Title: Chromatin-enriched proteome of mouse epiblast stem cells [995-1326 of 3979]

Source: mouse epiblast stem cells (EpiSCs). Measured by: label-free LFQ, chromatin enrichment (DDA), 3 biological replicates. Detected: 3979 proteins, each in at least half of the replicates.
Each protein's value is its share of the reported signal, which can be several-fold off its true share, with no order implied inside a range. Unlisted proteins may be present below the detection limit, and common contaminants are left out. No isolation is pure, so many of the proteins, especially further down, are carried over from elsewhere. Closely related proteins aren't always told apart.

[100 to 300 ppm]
Abcf2 (ATP-binding cassette sub-family F member 2); Adprh (ADP-ribosylhydrolase ARH1); Aen (Apoptosis-enhancing nuclease): annotated in: nucleus and nucleolus; Akap9 (A kinase anchor protein 9); Aldh9a1 (4-trimethylaminobutyraldehyde dehydrogenase): annotated in: cytoplasm and cytosol; Anapc1 (Anaphase-promoting complex subunit 1); Anxa6 (Annexin A6): annotated in: cytoplasm and melanosome; Aprt (Adenine phosphoribosyltransferase): annotated in: cytoplasm; Arf5 (ADP-ribosylation factor 5): annotated in: Golgi and cytoplasm; Arglu1 (Arginine and glutamate-rich protein 1): annotated in: nucleus and chromosome; Arhgef2 (Rho guanine nucleotide exchange factor 2): annotated in: cytoplasm and cytoskeleton; Arvcf (Splicing regulator ARVCF): annotated in: cell junction and adherens junction; Ash2l (Set1/Ash2 histone methyltransferase complex subunit ASH2); Ass1 (Argininosuccinate synthase): annotated in: cytoplasm and cytosol; Aurkb (Aurora kinase B): annotated in: nucleus and chromosome; Bcas2 (Pre-mRNA-splicing factor SPF27): annotated in: nucleus and nucleolus; Birc6 (Dual E2 ubiquitin-conjugating enzyme/E3 ubiquitin-protein ligase BIRC6): annotated in: Golgi and endosome; Brd7 (Bromodomain-containing protein 7): annotated in: nucleus and chromosome; Bzw1 (eIF5-mimic protein 2); Bzw2 (eIF5-mimic protein 1): annotated in: cytoplasm; Cap1 (Adenylyl cyclase-associated protein 1): annotated in: cell membrane; Caprin1 (Caprin-1): annotated in: cytoplasm and cytoplasmic ribonucleoprotein granule; Carm1 (Histone-arginine methyltransferase CARM1): annotated in: nucleus and cytoplasm; Cbr3 (Carbonyl reductase [NADPH] 3): annotated in: cytoplasm; Cbx1 (Chromobox protein homolog 1): annotated in: nucleus; Ccn1 (CCN family member 1): annotated in: secreted; Ccnk (Cyclin-K): annotated in: nucleus; Cdc23 (Cell division cycle protein 23 homolog).
Cdca2 (Cell division cycle-associated protein 2): annotated in: nucleus; Cdca8 (Borealin): annotated in: nucleus and nucleolus; Cenpv (Centromere protein V): annotated in: chromosome and centromere; Chlsn (Cholesin): annotated in: secreted; Ciapin1 (Anamorsin): annotated in: cytoplasm and nucleus; Ckap2 (Cytoskeleton-associated protein 2): annotated in: cytoplasm and cytoskeleton; Ckap4 (Cytoskeleton-associated protein 4): annotated in: endoplasmic reticulum and cell membrane; Clu (Clusterin): annotated in: secreted and nucleus; Copg1 (Coatomer subunit gamma-1): annotated in: cytoplasm and cytosol; Cpsf4 (Cleavage and polyadenylation specificity factor subunit 4): annotated in: nucleus; Cpsf7 (Cleavage and polyadenylation specificity factor subunit 7): annotated in: nucleus and cytoplasm; Csnk1a1 (Casein kinase I isoform alpha): annotated in: cytoplasm and cytoskeleton; Csnk2a2 (Casein kinase II subunit alpha'): annotated in: nucleus and cytoplasm; Cstf1 (Cleavage stimulation factor subunit 1): annotated in: nucleus; Ctps1 (CTP synthase 1): annotated in: cytoplasm and cytosol; Cwc27 (Spliceosome-associated protein CWC27 homolog): annotated in: nucleus; Cwf19l2 (CWF19-like protein 2); Cyb5r3 (NADH-cytochrome b5 reductase 3): annotated in: endoplasmic reticulum and mitochondrion; Cyfip1 (Cytoplasmic FMR1-interacting protein 1): annotated in: cytoplasm and perinuclear region; Dcaf13 (DDB1- and CUL4-associated factor 13): annotated in: nucleus and nucleolus; Dctn2 (Dynactin subunit 2): annotated in: cytoplasm and cytoskeleton; Ddx19a (ATP-dependent RNA helicase DDX19A): annotated in: cytoplasm and nucleus; Ddx49 (Probable ATP-dependent RNA helicase DDX49): annotated in: nucleus and nucleolus; Ddx52 (Probable ATP-dependent RNA helicase DDX52): annotated in: nucleus and nucleolus; Dnajb1 (DnaJ homolog subfamily B member 1): annotated in: cytoplasm and nucleus; Dnajc13 (DnaJ heat shock protein family (Hsp40) member C13); Dync1li1 (Cytoplasmic dynein 1 light intermediate chain 1): annotated in: cytoplasm and chromosome; E9PZ33.
Eif2a (Eukaryotic translation initiation factor 2A); Eif3g (Eukaryotic translation initiation factor 3 subunit G): annotated in: cytoplasm and nucleus; Eif3h (Eukaryotic translation initiation factor 3 subunit H): annotated in: cytoplasm; Eif3i (Eukaryotic translation initiation factor 3 subunit I): annotated in: cytoplasm; Eif5b (Eukaryotic translation initiation factor 5B): annotated in: cytoplasm; Elp3 (Elongator complex protein 3): annotated in: cytoplasm and nucleus; Emg1 (Ribosomal RNA small subunit methyltransferase NEP1): annotated in: nucleus and nucleolus; Ep300 (Histone acetyltransferase p300): annotated in: cytoplasm and nucleus; Ep400 (E1A-binding protein p400): annotated in: nucleus; Epb41l2 (Band 4.1-like protein 2): annotated in: cytoplasm and cytoskeleton; Ezh2 (Histone-lysine N-methyltransferase EZH2): annotated in: nucleus and chromosome; Ezr (Ezrin): annotated in: apical cell membrane and cell projection; Fancd2 (Fanconi anemia group D2 protein homolog): annotated in: nucleus; Farsa (Phenylalanine--tRNA ligase alpha subunit): annotated in: cytoplasm; Fkbp1a (Peptidyl-prolyl cis-trans isomerase FKBP1A): annotated in: cytoplasm and cytosol; Fsaf1 (40S small subunit processome assembly factor 1): annotated in: chromosome and nucleus; G3bp1 (Ras GTPase-activating protein-binding protein 1): annotated in: cytoplasm and cytosol; Gar1 (H/ACA ribonucleoprotein complex subunit 1): annotated in: nucleus and nucleolus; Gbp2 (Guanylate-binding protein 2): annotated in: cytoplasmic vesicle membrane and Golgi; Gcc2 (GRIP and coiled-coil domain-containing protein 2): annotated in: cytoplasm and Golgi; Gemin5 (Gem-associated protein 5); Gga2 (ADP-ribosylation factor-binding protein GGA2): annotated in: Golgi and endosome membrane; Gipc1 (PDZ domain-containing protein GIPC1): annotated in: cytoplasm and membrane; Gnl3l (Guanine nucleotide-binding protein-like 3-like protein): annotated in: nucleus and nucleolus; Grwd1 (Glutamate-rich WD repeat-containing protein 1): annotated in: nucleus and nucleolus; Gtf2e2 (General transcription factor IIE subunit 2): annotated in: nucleus; Gtf3c4 (General transcription factor 3C polypeptide 4): annotated in: nucleus; Gtf3c5 (General transcription factor 3C polypeptide 5): annotated in: nucleus.
Hint1 (Adenosine 5'-monophosphoramidase HINT1): annotated in: cytoplasm and nucleus; Hip1 (Huntingtin-interacting protein 1): annotated in: cytoplasm and nucleus; Hirip3 (HIRA-interacting protein 3): annotated in: nucleus; Hmmr (Hyaluronan mediated motility receptor): annotated in: cell surface and cytoplasm; Hyou1 (Hypoxia up-regulated protein 1): annotated in: endoplasmic reticulum; Imp3 (U3 small nucleolar ribonucleoprotein protein IMP3): annotated in: nucleus and nucleolus; Imp4 (U3 small nucleolar ribonucleoprotein protein IMP4): annotated in: nucleus and nucleolus; Ints7 (Integrator complex subunit 7): annotated in: nucleus and chromosome; Ipo11 (Importin-11): annotated in: cytoplasm and nucleus; Ipo4 (Importin-4): annotated in: cytoplasm and nucleus; Ipo9 (Importin-9): annotated in: cytoplasm and nucleus; Irf2bp1 (Interferon regulatory factor 2-binding protein 1): annotated in: nucleus; Itgb1 (Integrin beta-1): annotated in: cell membrane and cell projection; Jarid2 (Protein Jumonji): annotated in: nucleus; Kif11 (Kinesin-like protein KIF11): annotated in: cytoplasm and cytoskeleton; Kif13b (Kinesin family member 13B); Kif15 (Kinesin-like protein KIF15): annotated in: cytoplasm and cytoskeleton; Kif2a (Kinesin-like protein KIF2A): annotated in: cytoplasm and cytoskeleton; Kri1 (Protein KRI1 homolog); Krt7 (Keratin, type II cytoskeletal 7); Lamb1 (Laminin subunit beta-1): annotated in: secreted and extracellular space; Lemd3 (Inner nuclear membrane protein Man1): annotated in: nucleus; Leo1 (RNA polymerase-associated protein LEO1): annotated in: nucleus; Lgals1 (Galectin-1): annotated in: secreted and extracellular space; Lman1 (Protein ERGIC-53): annotated in: endoplasmic reticulum and Golgi; Lrpprc (Leucine-rich PPR motif-containing protein, mitochondrial): annotated in: mitochondrion and nucleus; Lrrc40 (Leucine-rich repeat-containing protein 40); Luzp1 (Leucine zipper protein 1): annotated in: cytoplasm and cytoskeleton.
Mak16 (Protein MAK16 homolog): annotated in: nucleus and nucleolus; Map1b (Microtubule-associated protein 1B): annotated in: cytoplasm and cytoskeleton; Mat2a (S-adenosylmethionine synthase isoform type-2); Mcmbp (Mini-chromosome maintenance complex-binding protein): annotated in: nucleus; Mdh1 (Malate dehydrogenase, cytoplasmic): annotated in: cytoplasm and cytosol; Mecp2 (Methyl-CpG-binding protein 2): annotated in: nucleus; Mettl16 (RNA N(6)-adenosine-methyltransferase METTL16): annotated in: nucleus and cytoplasm; Mocs3 (Adenylyltransferase and sulfurtransferase MOCS3): annotated in: cytoplasm and cytosol; Morc2a (ATPase MORC2A): annotated in: nucleus and cytoplasm; Morf4l1 (Mortality factor 4-like protein 1): annotated in: nucleus; Mphosph8 (M-phase phosphoprotein 8): annotated in: nucleus and chromosome; Mre11 (Double-strand break repair protein MRE11): annotated in: nucleus and chromosome; Mthfd1l (Monofunctional C1-tetrahydrofolate synthase, mitochondrial): annotated in: mitochondrion; Mycbp2 (E3 ubiquitin-protein ligase MYCBP2): annotated in: nucleus and cell projection; Myo1c (Unconventional myosin-Ic): annotated in: cytoplasm and nucleus; Naa15 (N-alpha-acetyltransferase 15, NatA auxiliary subunit): annotated in: cytoplasm and nucleus; Naa25 (N-alpha-acetyltransferase 25, NatB auxiliary subunit): annotated in: cytoplasm; Nampt (Nicotinamide phosphoribosyltransferase): annotated in: nucleus and cytoplasm; Napa (Alpha-soluble NSF attachment protein): annotated in: cell membrane; Ncbp3 (Nuclear cap-binding protein subunit 3): annotated in: nucleus and cytoplasm; Ncoa5 (Nuclear receptor coactivator 5): annotated in: nucleus; Ncor1 (Nuclear receptor corepressor 1): annotated in: nucleus; Ncor2 (Nuclear receptor corepressor 2): annotated in: nucleus; Nelfa (Negative elongation factor A): annotated in: nucleus; Nelfcd (Negative elongation factor D): annotated in: nucleus; Nelfe (Negative elongation factor E): annotated in: nucleus and chromosome; Nip7 (60S ribosome subunit biogenesis protein NIP7 homolog): annotated in: nucleus and nucleolus; Nle1 (Notchless protein homolog 1): annotated in: nucleus and nucleolus.
Nol11 (Nucleolar protein 11): annotated in: nucleus and nucleolus; Nop16 (Nucleolar protein 16): annotated in: nucleus and nucleolus; Nop53 (Ribosome biogenesis protein NOP53): annotated in: nucleus and nucleolus; Nop9 (Nucleolar protein 9); Nosip (Nitric oxide synthase-interacting protein): annotated in: cytoplasm and nucleus; Nsa2 (Ribosome biogenesis protein NSA2 homolog): annotated in: nucleus and nucleolus; Nub1 (NEDD8 ultimate buster 1): annotated in: nucleus; Nudcd2 (NudC domain-containing protein 2): annotated in: chromosome and centromere; Nup210 (Nuclear pore membrane glycoprotein 210): annotated in: nucleus and nuclear pore complex; Nup37 (Nucleoporin Nup37): annotated in: chromosome and centromere; Nup58 (Nucleoporin p58/p45): annotated in: nucleus and nuclear pore complex; Nusap1 (Nucleolar and spindle-associated protein 1): annotated in: cytoplasm and nucleus; Oga (Protein O-GlcNAcase): annotated in: cytoplasm and nucleus; Ola1 (Obg-like ATPase 1): annotated in: cytoplasm and nucleus; Orc2 (Origin recognition complex subunit 2): annotated in: nucleus; Orc4 (Origin recognition complex subunit 4): annotated in: nucleus; Orc5 (Origin recognition complex subunit 5): annotated in: nucleus and chromosome; Ostf1 (Osteoclast-stimulating factor 1): annotated in: cytoplasm; Otub1 (Ubiquitin thioesterase OTUB1): annotated in: cytoplasm; Pafah1b1 (Platelet-activating factor acetylhydrolase IB subunit beta): annotated in: cytoplasm and cytoskeleton; Pak1ip1 (p21-activated protein kinase-interacting protein 1): annotated in: nucleus and nucleolus; Papola (Poly(A) polymerase alpha): annotated in: nucleus; Pcf11 (Pre-mRNA cleavage complex 2 protein Pcf11): annotated in: nucleus; Pcnt (Pericentrin): annotated in: cytoplasm and cytoskeleton; Pdlim5 (PDZ and LIM domain protein 5): annotated in: postsynaptic density and presynapse; Pdxdc1 (Pyridoxal-dependent decarboxylase domain-containing protein 1); Phb1 (Prohibitin 1): annotated in: mitochondrion and nucleus; Phb2 (Prohibitin-2): annotated in: mitochondrion and cytoplasm.
Phf6 (PHD finger protein 6): annotated in: nucleus and nucleolus; Pin1 (Peptidyl-prolyl cis-trans isomerase NIMA-interacting 1): annotated in: nucleus and cytoplasm; Plk1 (Serine/threonine-protein kinase PLK1): annotated in: nucleus and chromosome; Pola2 (DNA polymerase alpha subunit B): annotated in: nucleus; Polr1b (DNA-directed RNA polymerase I subunit RPA2): annotated in: nucleus and nucleolus; Polr1g (DNA-directed RNA polymerase I subunit RPA34): annotated in: nucleus and nucleolus; Polr2e (DNA-directed RNA polymerases I, II, and III subunit RPABC1): annotated in: nucleus and nucleolus; Pom121 (Nuclear envelope pore membrane protein POM 121): annotated in: nucleus and nuclear pore complex; Pop1 (Processing of precursor 1, ribonuclease P/MRP family, (S. cerevisiae)); Ppil1 (Peptidyl-prolyl cis-trans isomerase-like 1): annotated in: nucleus; Ppil2 (RING-type E3 ubiquitin-protein ligase PPIL2): annotated in: nucleus; Ppp1cb (Serine/threonine-protein phosphatase PP1-beta catalytic subunit): annotated in: cytoplasm and nucleus; Ppp1r8 (Nuclear inhibitor of protein phosphatase 1): annotated in: nucleus; Ppp2ca (Serine/threonine-protein phosphatase 2A catalytic subunit alpha isoform): annotated in: cytoplasm and nucleus; Ppp2r2a (Serine/threonine-protein phosphatase 2A 55 kDa regulatory subunit B alpha isoform); Ppp4r3a (Serine/threonine-protein phosphatase 4 regulatory subunit 3A): annotated in: cytoplasm and cytoskeleton; Prc1 (Protein regulator of cytokinesis 1); Prep (Prolyl endopeptidase): annotated in: cytoplasm; Prim2 (DNA primase large subunit); Prrc2c (Protein PRRC2C): annotated in: cytoplasm and stress granule; Psmc4 (26S proteasome regulatory subunit 6B): annotated in: cytoplasm and nucleus; Psmc6 (26S proteasome regulatory subunit 10B): annotated in: cytoplasm and nucleus; Psmd1 (26S proteasome non-ATPase regulatory subunit 1); Psmd6 (26S proteasome non-ATPase regulatory subunit 6); Psme2 (Proteasome activator complex subunit 2); Psmg1 (Proteasome assembly chaperone 1): annotated in: cytoplasm and endoplasmic reticulum; Ptk7 (Inactive tyrosine-protein kinase 7): annotated in: membrane and cell junction; Ptpn12 (Tyrosine-protein phosphatase non-receptor type 12): annotated in: cytoplasm and cell junction.
Ptpn23 (Tyrosine-protein phosphatase non-receptor type 23): annotated in: nucleus and cytoplasm; Pus7 (Pseudouridylate synthase 7 homolog): annotated in: nucleus; Q5QNV3; Qrich1 (Transcriptional regulator QRICH1): annotated in: nucleus and cytoplasm; Rab6a/Rab6b (Ras-related protein Rab-6A): annotated in: Golgi and cytoplasmic vesicle; Racgap1 (Rac GTPase-activating protein 1): annotated in: nucleus and cytoplasm; Rbm3 (RNA-binding protein 3): annotated in: nucleus and cytoplasm; Rbm4 (RNA-binding protein 4): annotated in: nucleus and nucleolus; Rbm5 (RNA-binding protein 5): annotated in: nucleus; Rbpms (RNA-binding protein with multiple splicing): annotated in: nucleus and cytoplasm; Rbx1 (E3 ubiquitin-protein ligase RBX1): annotated in: cytoplasm and nucleus; Rcor2 (REST corepressor 2): annotated in: nucleus; Rnf213 (E3 ubiquitin-protein ligase RNF213): annotated in: cytoplasm and cytosol; Rock2 (Rho-associated protein kinase 2): annotated in: cytoplasm and cell membrane; Rpl12 (Large ribosomal subunit protein uL11): annotated in: cytoplasm; Rpl19 (Large ribosomal subunit protein eL19): annotated in: cytoplasm; Rpl30 (Large ribosomal subunit protein eL30): annotated in: cytoplasm; Rpl31 (Large ribosomal subunit protein eL31): annotated in: cytoplasm; Rpl34 (Large ribosomal subunit protein eL34): annotated in: cytoplasm and cytosol; Rpl35 (Large ribosomal subunit protein uL29): annotated in: cytoplasm; Rpl36 (Large ribosomal subunit protein eL36): annotated in: cytoplasm and cytosol; Rpl37a (Large ribosomal subunit protein eL43): annotated in: cytoplasm; Rpl7l1 (Large ribosomal subunit protein uL30-like 1); Rprd1b (Regulation of nuclear pre-mRNA domain-containing protein 1B): annotated in: nucleus; Rprd2 (Regulation of nuclear pre-mRNA domain-containing protein 2); Rps15a (Small ribosomal subunit protein uS8): annotated in: cytoplasm and nucleus; Rps23 (Small ribosomal subunit protein uS12): annotated in: cytoplasm and cytosol; Rps25 (Small ribosomal subunit protein eS25): annotated in: cytoplasm.
Rps26 (Small ribosomal subunit protein eS26): annotated in: cytoplasm and cytosol; Rrm1 (Ribonucleoside-diphosphate reductase large subunit): annotated in: cytoplasm; Rrp15 (RRP15-like protein); Rrp7a (Ribosomal RNA-processing protein 7 homolog A): annotated in: nucleus and nucleolus; Samhd1 (Deoxynucleoside triphosphate triphosphohydrolase SAMHD1): annotated in: nucleus and chromosome; Sap130 (Histone deacetylase complex subunit SAP130): annotated in: nucleus; Sars1 (Serine--tRNA ligase, cytoplasmic): annotated in: cytoplasm and nucleus; Sdad1 (Protein SDA1 homolog): annotated in: nucleus and nucleolus; Selenoh (Selenoprotein H); Setd1a (Histone-lysine N-methyltransferase SETD1A): annotated in: nucleus and chromosome; Sf3a2 (Splicing factor 3A subunit 2): annotated in: nucleus; Sfr1 (Swi5-dependent recombination DNA repair protein 1 homolog): annotated in: nucleus; Sgo1 (Shugoshin 1): annotated in: nucleus and chromosome; Slc25a3 (Solute carrier family 25 member 3): annotated in: mitochondrion; Smarcb1 (SWI/SNF-related matrix-associated actin-dependent regulator of chromatin subfamily B member 1): annotated in: nucleus; Smarcd2 (SWI/SNF-related matrix-associated actin-dependent regulator of chromatin subfamily D member 2): annotated in: nucleus; Smc6 (Structural maintenance of chromosomes protein 6): annotated in: nucleus and chromosome; Snrpd3 (Small nuclear ribonucleoprotein Sm D3): annotated in: cytoplasm and cytosol; Spout1 (28S rRNA (uridine-N(3))-methyltransferase): annotated in: cytoplasm and cytoskeleton; Ssu72 (RNA polymerase II subunit A C-terminal domain phosphatase SSU72): annotated in: nucleus and cytoplasm; Stag1 (Cohesin subunit SA-1): annotated in: nucleus and chromosome; Sugp1 (SURP and G-patch domain-containing protein 1): annotated in: nucleus; Suz12 (Polycomb protein Suz12): annotated in: nucleus and chromosome; Tbcb (Tubulin-folding cofactor B): annotated in: cytoplasm and cytoskeleton; Tbl1x (F-box-like/WD repeat-containing protein TBL1X): annotated in: nucleus; Thoc1 (THO complex subunit 1): annotated in: nucleus and nucleoplasm; Thop1 (Thimet oligopeptidase): annotated in: cytoplasm; Tle3 (Transducin-like enhancer protein 3): annotated in: nucleus.
Tmem209 (Transmembrane protein 209): annotated in: membrane and nucleus; Trap1 (Heat shock protein 75 kDa, mitochondrial): annotated in: mitochondrion; Trip6 (Thyroid receptor-interacting protein 6): annotated in: cytoplasm and cytoskeleton; Trmt1 (tRNA (guanine(26)-N(2))-dimethyltransferase): annotated in: mitochondrion and nucleus; Tsr1 (Pre-rRNA-processing protein TSR1 homolog): annotated in: nucleus and nucleolus; Tubb6 (Tubulin beta-6 chain): annotated in: cytoplasm and cytoskeleton; Uba6 (Ubiquitin-like modifier-activating enzyme 6); Ube2m (NEDD8-conjugating enzyme Ubc12); Ube2n (Ubiquitin-conjugating enzyme E2 N): annotated in: nucleus and cytoplasm; Ube3a (Ubiquitin-protein ligase E3A): annotated in: cytoplasm and nucleus; Usp14 (Ubiquitin carboxyl-terminal hydrolase 14): annotated in: cytoplasm and cell membrane; Usp28 (Ubiquitin carboxyl-terminal hydrolase 28): annotated in: nucleus and nucleoplasm; Utp25 (U3 small nucleolar RNA-associated protein 25 homolog): annotated in: nucleus and nucleolus; Vdac1 (Non-selective voltage-gated ion channel VDAC1): annotated in: mitochondrion and cell membrane; Virma (Protein virilizer homolog): annotated in: nucleus and nucleoplasm; Vps35 (Vacuolar protein sorting-associated protein 35): annotated in: cytoplasm and membrane; Wdr74 (WD repeat-containing protein 74): annotated in: nucleus and nucleolus; Wdr76 (WD repeat-containing protein 76); Wnk1 (Serine/threonine-protein kinase WNK1): annotated in: cytoplasm and nucleus; Wtap (Pre-mRNA-splicing regulator WTAP): annotated in: nucleus and nucleoplasm; Yars1 (Tyrosine--tRNA ligase); Zc3h13 (Zinc finger CCCH domain-containing protein 13): annotated in: nucleus and nucleoplasm; Znf219 (Zinc finger protein 219): annotated in: nucleus; Znf281 (Zinc finger protein 281): annotated in: nucleus; Znf326 (DBIRD complex subunit ZNF326): annotated in: nucleus; Znf568 (Zinc finger protein 568): annotated in: nucleus; Znf687 (Zinc finger protein 687): annotated in: cytoplasm and nucleus; Zscan10 (Zinc finger and SCAN domain-containing protein 10): annotated in: nucleus.

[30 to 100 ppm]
Adk (Adenosine kinase): annotated in: nucleus and cytoplasm; Adss2 (Adenylosuccinate synthetase isozyme 2): annotated in: cytoplasm and mitochondrion; Ank3 (Ankyrin-3): annotated in: cytoplasm and cytoskeleton; Ap1b1 (AP-1 complex subunit beta-1): annotated in: cytoplasmic vesicle and clathrin-coated vesicle membrane; Camk2d (Calcium/calmodulin-dependent protein kinase type II subunit delta): annotated in: cell membrane and sarcolemma; Ccdc6 (Coiled-coil domain-containing protein 6): annotated in: cytoplasm and cytoskeleton; Ccnb1 (G2/mitotic-specific cyclin-B1): annotated in: cytoplasm and nucleus; Cdc16 (Cell division cycle protein 16 homolog); Cdkn2aip (CDKN2A-interacting protein): annotated in: nucleus and nucleoplasm; Clint1 (Clathrin interactor 1): annotated in: cytoplasm and perinuclear region; Coil (Coilin): annotated in: nucleus and cajal body; Csnk2b (Casein kinase II subunit beta): annotated in: nucleus; Ctdp1 (RNA polymerase II subunit A C-terminal domain phosphatase): annotated in: nucleus and cytoplasm; Cul7 (Cullin-7): annotated in: cytoplasm and cytoskeleton; Ddx6 (Probable ATP-dependent RNA helicase DDX6): annotated in: cytoplasm and p-body; Eif1a (Eukaryotic translation initiation factor 1A): annotated in: cytoplasm.
Exoc4 (Exocyst complex component 4): annotated in: midbody and midbody ring; Fgfbp1 (Fibroblast growth factor-binding protein 1): annotated in: secreted and extracellular space; Gab1 (GRB2-associated-binding protein 1); Gclm (Glutamate--cysteine ligase regulatory subunit); Glo1 (Lactoylglutathione lyase); Golga3 (Golgin subfamily A member 3): annotated in: cytoplasm and Golgi; Gpi (Glucose-6-phosphate isomerase): annotated in: cytoplasm and secreted; Gtse1 (G2 and S phase-expressed protein 1): annotated in: cytoplasm and cytoskeleton; H2ac20/Hist2h2aa1 (Histone H2A type 2-C): annotated in: nucleus and chromosome; Isg20l2 (Interferon-stimulated 20 kDa exonuclease-like 2): annotated in: nucleus and nucleolus; Isy1 (Pre-mRNA-splicing factor ISY1 homolog): annotated in: nucleus; Iws1 (Protein IWS1 homolog): annotated in: nucleus; Map1s (Microtubule-associated protein 1S): annotated in: nucleus and cytoplasm; Ncapd3 (Condensin-2 complex subunit D3): annotated in: nucleus; Nelfb (Negative elongation factor B): annotated in: nucleus; Pabpc4 (Polyadenylate-binding protein).
Pcbp4 (Poly(rC)-binding protein 4): annotated in: cytoplasm; Pphln1 (Periphilin-1): annotated in: nucleus and cytoplasm; Ppil4 (Peptidyl-prolyl cis-trans isomerase-like 4): annotated in: nucleus; Prim1 (DNA primase small subunit); Prpf38b (Pre-mRNA-splicing factor 38B): annotated in: nucleus; Pycr2 (Pyrroline-5-carboxylate reductase 2): annotated in: cytoplasm and mitochondrion; Qser1 (Glutamine and serine-rich protein 1): annotated in: chromosome; Rdx (Radixin): annotated in: cell membrane and cytoplasm; Shmt2 (Serine hydroxymethyltransferase, mitochondrial): annotated in: mitochondrion and cytoplasm; Slc4a1ap (Solute carrier family 4 (anion exchanger), member 1, adaptor protein); Srm (Spermidine synthase); Topbp1 (DNA topoisomerase 2-binding protein 1): annotated in: nucleus and chromosome; Trip11 (Thyroid hormone receptor interactor 11); Trmt2a (tRNA (uracil-5-)-methyltransferase homolog A): annotated in: cytoplasm and cytosol; Ube2c (Ubiquitin-conjugating enzyme E2 C); Usp24 (Ubiquitin carboxyl-terminal hydrolase 24).
Usp36 (Ubiquitin carboxyl-terminal hydrolase 36): annotated in: nucleus and nucleolus; Zcchc8 (Zinc finger CCHC domain-containing protein 8): annotated in: nucleus and nucleoplasm; Znf423 (Zinc finger protein 423): annotated in: nucleus; Znf532 (Zinc finger protein 532): annotated in: nucleus.